== Zea mays LOC100276029 (Succinate dehydrogenase10) ==

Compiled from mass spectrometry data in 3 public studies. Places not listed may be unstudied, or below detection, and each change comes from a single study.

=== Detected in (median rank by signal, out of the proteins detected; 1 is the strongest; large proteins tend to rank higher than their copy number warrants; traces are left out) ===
root — rank 910 of 3200 (2 studies, 700 to 1100)
leaf — rank 760 of 1400 (2 studies, 570 to 940)

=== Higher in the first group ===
leaves of popcorn maize seedlings of the osmotic-sensitive inbred line 1877-3 | PEG osmotic stress vs control in sensitive line | 1.6-fold (n=3)